Title: MAPK6 (Mitogen-activated protein kinase 6), Homo sapiens

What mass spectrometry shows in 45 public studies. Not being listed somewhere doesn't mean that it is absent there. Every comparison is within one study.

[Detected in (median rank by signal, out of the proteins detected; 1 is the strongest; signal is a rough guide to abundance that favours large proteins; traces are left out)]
- aortic endothelial cells — #1800 of 8600 (1 study)
- hCMEC/D3 cells — #1200 of 3200 (1 study)
- colon goblet cells — #1900 of 6800 (1 study)
- iPSC-derived dopaminergic neurons — #2200 of 8800 (1 study)
- transplanted colon organoids — #1800 of 4700 (1 study)
- iPSC-derived cardiomyocyte differentiation culture — #3000 of 4400 (1 study)
- urothelial cells (Homo sapiens with BK polyomavirus) — #3900 of 7500 (1 study)
- iPSC-derived neuronal cells — #4000 of 7600 (1 study)
- urothelial cells — #4000 of 7500 (1 study)
- HEK293 cells — #4400 of 9100 (2 studies, 3600 to 5200)
- colon organoids — #4100 of 7500 (1 study)
- cultured cancer cells — #4500 of 8300 (1 study)
- HFFF-TERT fibroblasts (Homo sapiens with Human betaherpesvirus 5) — #4400 of 7800 (1 study)
- HUVEC — #3900 of 6000 (1 study)
- induced pluripotent stem cells — #4800 of 8700 (4 studies, 4600 to 5200)
- HFFF-TERT fibroblasts (Homo sapiens with Vaccinia virus) — #4600 of 7200 (1 study)
- HMy2.C1R cells — #4900 of 7700 (1 study)
- A431 cells — #5000 of 7900 (1 study)
- embryoid bodies — #6200 of 9500 (1 study)
- prostate cancer cells — #6500 of 9600 (1 study)

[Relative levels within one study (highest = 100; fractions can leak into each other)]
- HCC70 cells 100, HCC1569 cells 75, HCC1187 cells 68, BT-549 cells 61, down to LCC2 cells 45
- KARPAS-45 cells 100, CCRF-SB cells 93, NALL-1 cells 91, PEER cells 77, down to COG-LL-319h cells 21

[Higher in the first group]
- MLN4924 (2 µM, 24 h) vs DMSO, in human HEK293T cells: 1.7x (n=3)
- MG132 vs DMSO in complete medium, in human HEK293T cells: 3.5x (n=4)
- iPSC 201B7 vs parental dermal fibroblasts, in human induced pluripotent stem cells 201B7 vs human dermal fibroblasts HDF1388 in culture: quantified only in iPSC (n=3)
- squamous cell carcinoma vs adenocarcinoma, in early-stage non-small cell lung cancer tumours: 1.4x (n=32)
- 100 nM carfilzomib (4 h) vs DMSO, in human OPM2 multiple myeloma cells: 1.4x (n=3)
- 3 nM carfilzomib (16 h) vs DMSO, in human OPM2 multiple myeloma cells: 2.2x (n=3)
- JNJ-64619178 plus indisulam (96 h) vs DMSO, in human PSN1 pancreatic cancer cells: 1.7x (n=8)
- hypoxia vs normoxia, both at pH 6.4, in human SW1222 colorectal cancer cells: 2.5x (n=3)
- acidic pH 6.4 vs pH 7.4, both in hypoxia, in human SW1222 colorectal cancer cells: 4.4x (n=3)

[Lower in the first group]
- alpha variant SARS-CoV-2 (7 days) vs not infected, in human Calu-3 lung adenocarcinoma cells: 1.3x (n=3)
- MG132 (from 2 h after infection) vs no MG132, in vaccinia virus infection at 12 h, in human HFFF-TERT fibroblasts: 1.5x (n=3)
- day 1 vs day 0 of neuronal differentiation, in H9 human embryonic stem cells differentiating into induced neurons by NGN2 induction: 5.9x (n=2)
- day 2 vs day 0 of neuronal differentiation, in H9 human embryonic stem cells differentiating into induced neurons by NGN2 induction: 5.2x (n=2)
- day 4 vs day 0 of neuronal differentiation, in H9 human embryonic stem cells differentiating into induced neurons by NGN2 induction: 7.1x (n=2)
- day 6 vs day 0 of neuronal differentiation, in H9 human embryonic stem cells differentiating into induced neurons by NGN2 induction: 7.1x (n=2); this study has 3 more such comparisons
- day 17 of differentiation vs day 0, in human induced pluripotent stem cells differentiated into keratinocytes in culture: 2.1x (n=5)
- day 3 of neuronal differentiation vs undifferentiated iPSCs, in human KOLF2.1J iPSCs differentiated into neurons in culture: quantified only in day 0 (n=5)
- WEHI-092 (10 µM, 24 h) vs DMSO, in human MDA-MB-231 breast cancer cells: 1.7x (n=5)
- WEHI-092 (24 h) vs DMSO, in human MDA-MB-231 breast cancer cells: 1.7x (n=5)
- PRLX-93936 (500 nM, 10 h) vs DMSO, in human PANC-1 pancreatic cancer cells: 2.1x (n=3)
- RMC-7977 (168 h) vs DMSO, in human PANC-1 pancreatic cancer cells: 2.5x (n=3)
- 2% DMSO vs N2B27 medium without DMSO, in human naive pluripotent stem cells differentiated in 2D culture toward trophectoderm: 2.3x

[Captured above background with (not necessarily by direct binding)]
- IL-23alpha co-IP vs empty vector, both UV-irradiated, in co-immunoprecipitates from transfected human cells: 3.5x (n=3)
- SH-SZT2 pull-down (starved) vs SH-GFP pull-down, in anti-Strep pull-downs from human HEK293 Flp-In T-REx cells inducibly expressing SH-tagged bait: quantified only in SZT2 starved (n=6)
- GFP-TRIB3 pull-down vs GFP alone, in anti-GFP pull-downs from human HEK293T cells transiently expressing GFP-fusion proteins: quantified only in TRIB3 WT (n=3)
- GFP-TRIB3 N-terminal deletion pull-down vs GFP alone, in anti-GFP pull-downs from human HEK293T cells transiently expressing GFP-fusion proteins: quantified only in TRIB3 dN (n=3)
- GFP-TRIB3 C-terminal deletion pull-down vs GFP alone, in anti-GFP pull-downs from human HEK293T cells transiently expressing GFP-fusion proteins: quantified only in TRIB3 dC (n=3)

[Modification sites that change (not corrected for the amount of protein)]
- S189 phosphorylation (Q16659): MRTX1257 (24 h) vs DMSO, in human NCI-H358 lung cancer cells: 1.8x lower (n=4)
- S189 phosphorylation (Q16659): Salmonella infection (30 min) vs uninfected, in human HCT116 cells: 2.5x lower (n=3)
- S189 phosphorylation (Q16659): Salmonella infection for 2 h vs 30 min, in human HCT116 cells: 2.3x higher (n=3)
- S189 phosphorylation (Q16659): long-term estrogen-deprived (LTED) cells in their own estrogen-free medium vs parental cells in normal medium, in human MCF7 breast cancer cells: 9.4x higher (n=3)
- S189 phosphorylation (Q16659): vvDD-IL2 vaccinia virus infection vs mock, in human PANC-1 pancreatic carcinoma cells: 2.7x lower (n=4)
- S189 phosphorylation (Q16659): differentiated adipocytes (solvent) vs preadipocytes, in differentiated human SGBS adipocytes at day 12 vs human SGBS preadipocytes: 5.6x lower (n=4)
- S189 phosphorylation (Q16659): 8 days vs 0 min of differentiation, in human pluripotent stem cells differentiating into cerebral organoids: 1.9x higher (n=4)
- S386 phosphorylation (Q16659): 8 days vs 0 min of differentiation, in human pluripotent stem cells differentiating into cerebral organoids: 1.9x higher (n=4)
- S386 and/or T389 phosphorylation (Q16659): vvDD-IL2 vaccinia virus infection vs mock, in human PANC-1 pancreatic carcinoma cells: 2.1x lower (n=4)
- S452 phosphorylation (Q16659): 10% serum (10 min) vs untreated, in human ML-1 cells: 2.1x lower (n=4)
- S556 phosphorylation (Q16659): 10% serum (10 min) vs untreated, in human HaCaT cells: 9.3x higher (n=4)
- S665 phosphorylation (Q16659): long-term estrogen-deprived (LTED) cells in their own estrogen-free medium vs parental cells in normal medium, in human MCF7 breast cancer cells: 12x higher (n=3)
- S665 phosphorylation (Q16659): 8 days vs 0 min of differentiation, in human pluripotent stem cells differentiating into cerebral organoids: 2.2x higher (n=4)
- S684 phosphorylation (Q16659): 10% serum (10 min) vs untreated, in human ML-1 cells: 2.5x lower (n=4)
- S684 phosphorylation (Q16659): vvDD-IL2 vaccinia virus infection vs mock, in human PANC-1 pancreatic carcinoma cells: 2.2x lower (n=4)
- S684 phosphorylation (Q16659): 8 days vs 0 min of differentiation, in human pluripotent stem cells differentiating into cerebral organoids: 1.6x higher (n=4)
- S688 phosphorylation (Q16659): 10% serum (10 min) vs untreated, in human ML-1 cells: 2.5x lower (n=4)
- S688 phosphorylation (Q16659): vvDD-IL2 vaccinia virus infection vs mock, in human PANC-1 pancreatic carcinoma cells: 2.4x lower (n=4)
- T194 phosphorylation (Q16659): 8 days vs 0 min of differentiation, in human pluripotent stem cells differentiating into cerebral organoids: 2x higher (n=4)